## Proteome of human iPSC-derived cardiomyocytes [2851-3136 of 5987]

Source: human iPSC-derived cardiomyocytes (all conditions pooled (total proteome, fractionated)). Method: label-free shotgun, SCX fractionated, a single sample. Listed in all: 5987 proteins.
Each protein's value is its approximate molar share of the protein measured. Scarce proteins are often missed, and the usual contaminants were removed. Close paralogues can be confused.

rank,symbol,share (ppm)
2851,ILKAP,15
2852,CETN2,15
2853,SH3BGRL2,15
2854,PCIF1,15
2855,RAD50,15
2856,NCBP3,15
2857,LRP1,15
2858,SCYL2,15
2859,NLN,15
2860,BCL2L1,15
2861,FAH,15
2862,PPP6R3,15
2863,AP3S1,15
2864,PTDSS2,15
2865,TJP2,15
2866,EXOSC10,15
2867,REEP2,15
2868,NUP210,15
2869,MT-CYB,15
2870,BUD31,15
2871,DNAJB9,15
2872,STXBP3,15
2873,TATDN1,15
2874,RPRD1A,15
2875,DDX50,15
2876,GDE1,15
2877,SSU72,15
2878,ERGIC2,14
2879,INIP,14
2880,EXOC3,14
2881,KIF2A,14
2882,ODR4,14
2883,GNAI1,14
2884,PBRM1,14
2885,SRM,14
2886,CD276,14
2887,TEX264,14
2888,CASK,14
2889,NOTCH3,14
2890,EIF2AK2,14
2891,ESYT2,14
2892,LCMT1,14
2893,UFSP2,14
2894,MEST,14
2895,CPSF1,14
2896,GMPPA,14
2897,GTF3C2,14
2898,NDC1,14
2899,ACYP1,14
2900,ASS1,14
2901,PLXNB2,14
2902,CCS,14
2903,NXF1,14
2904,SUPT5H,14
2905,ALKBH5,14
2906,PSME3IP1,14
2907,PGM2,14
2908,GATD1,14
2909,NOP2,14
2910,ALDOB,14
2911,LAMA1,14
2912,NFYB,14
2913,PKIG,14
2914,BHMT,14
2915,MTREX,14
2916,ARHGAP17,14
2917,ERI3,14
2918,MOB1A/MOB1B,14
2919,APOBEC3C,14
2920,TOR1AIP2,14
2921,YIF1B,14
2922,GBF1,14
2923,RNF207,14
2924,SMARCA1,14
2925,GGA2,14
2926,OSBPL8,14
2927,EMILIN2,14
2928,BABAM1,14
2929,EXOSC5,14
2930,VPS45,14
2931,ARL15,14
2932,ATP2B1,14
2933,SASS6,13
2934,LIPH,13
2935,ACTR8,13
2936,INTS3,13
2937,SIRPA,13
2938,LARP1,13
2939,PDCD4,13
2940,LBH,13
2941,NUGGC,13
2942,QRICH1,13
2943,TSNAX,13
2944,ERC1,13
2945,THOC5,13
2946,CDH5,13
2947,SKIC3,13
2948,EIF2B4,13
2949,TRAPPC3,13
2950,EXOSC2,13
2951,GALK1,13
2952,PEX19/DCAF8,13
2953,MRPL22,13
2954,GAS7,13
2955,ARGLU1,13
2956,SEC24B,13
2957,TOMM34,13
2958,DNAJB1,13
2959,SMG1,13
2960,ATG4B,13
2961,INTS11,13
2962,RCVRN,13
2963,PCM1,13
2964,CHST14,13
2965,ECHDC3,13
2966,CYP2J2,13
2967,GATAD2B,13
2968,TMEM9,13
2969,DNMT3A,13
2970,SLC26A2,13
2971,EIF4G3,13
2972,RRM1,13
2973,RABGGTB,13
2974,CTBP2,13
2975,EXOC5,13
2976,SELENBP1,13
2977,MAN1A2,13
2978,TIMM29,13
2979,RNPEP,13
2980,ALG9,13
2981,THOC1,13
2982,FNTA,13
2983,MTIF3,13
2984,BAD,13
2985,SMARCA2,13
2986,SYNE2,13
2987,RFC2,13
2988,RGS18,13
2989,PATL2,13
2990,OSTF1,13
2991,PUM3,13
2992,CDC73,13
2993,DCPS,13
2994,PSPH,13
2995,WASL,13
2996,DNAJC13,13
2997,RCC2,13
2998,RETREG3,13
2999,UNC80,12
3000,GIPC1,12
3001,GFUS,12
3002,PNKD,12
3003,STUB1,12
3004,CDC34,12
3005,RALGAPA1,12
3006,PPP1R14B,12
3007,MGAT5B,12
3008,BYSL,12
3009,TRMO,12
3010,GPAA1,12
3011,SORBS1,12
3012,COIL,12
3013,RBMXL1,12
3014,SRR,12
3015,DNASE2,12
3016,COMMD6,12
3017,AP1G1,12
3018,CLEC4A,12
3019,ATP1A2,12
3020,LMCD1,12
3021,ZBED5,12
3022,BNIP1,12
3023,TEAD2/TEAD4,12
3024,HYCC1,12
3025,FNTB,12
3026,KYAT3,12
3027,NUP98,12
3028,TBCE,12
3029,IGF2R,12
3030,PCSK7,12
3031,LCLAT1,12
3032,ALDH1A1,12
3033,CERK,12
3034,HSPA14,12
3035,NELFB,12
3036,KCNK18,12
3037,CDK2,12
3038,RBM7,12
3039,PTPRK,12
3040,IGFBP5,12
3041,SLC25A22,12
3042,GEMIN2,12
3043,CTR9,12
3044,SLC25A18,12
3045,PRKCA,12
3046,OSBPL11,12
3047,NUP37,12
3048,PPP4R3A,12
3049,CIAO1,12
3050,ISY1,12
3051,ACAD10,12
3052,ARID3A,12
3053,MTIF2,12
3054,ABCD1,12
3055,FTH1,12
3056,CHAMP1,12
3057,ACY1,12
3058,MYSM1,12
3059,VPS4A,12
3060,CORO1B,12
3061,CUL2,12
3062,METTL3,12
3063,CCDC50,12
3064,ABI2,11
3065,DHFR,11
3066,UBE2G1,11
3067,GATA4,11
3068,ZNF428,11
3069,MTUS2,11
3070,PSEN1,11
3071,CNOT7,11
3072,CD74,11
3073,FKBP1B,11
3074,RTL8B/RTL8C/RTL8A,11
3075,TEAD1/TEAD3,11
3076,SORT1,11
3077,UTP20,11
3078,MICAL2,11
3079,COX15,11
3080,RAMAC,11
3081,PROS1,11
3082,ACBD5,11
3083,TMEM192,11
3084,AIP,11
3085,GPR89A/GPR89B,11
3086,SKIC2,11
3087,THUMPD1,11
3088,SYAP1,11
3089,NSUN4,11
3090,SCFD2,11
3091,RAB23,11
3092,MTAP,11
3093,HDAC1,11
3094,RECQL,11
3095,ENOPH1,11
3096,SLC35B1,11
3097,GFER,11
3098,LSM1,11
3099,PARN,11
3100,KIF13A,11
3101,STAU2,11
3102,EIF2B1,11
3103,FLACC1,11
3104,LAMTOR2,11
3105,OGT,11
3106,CDCA7L,11
3107,IFT27,11
3108,GIGYF2,11
3109,AKR1C2/AKR1C1,11
3110,ATXN2,11
3111,AKAP13,11
3112,CAVIN3,11
3113,RAB34,11
3114,USP48,11
3115,CARM1,11
3116,COQ8B,11
3117,CDH13,11
3118,DNAH17,11
3119,CRELD2,11
3120,MATN2,11
3121,YTHDC1,11
3122,SDF2L1,11
3123,PACSIN3,11
3124,CDC42BPB,11
3125,SSBP3,11
3126,MR1,11
3127,VRK1,11
3128,COL14A1,11
3129,CARS1,11
3130,H6PD,11
3131,CNTN1,11
3132,RPP30,11
3133,DACH1,11
3134,CACNB2,11
3135,PKN2,11
3136,IGFBP3,11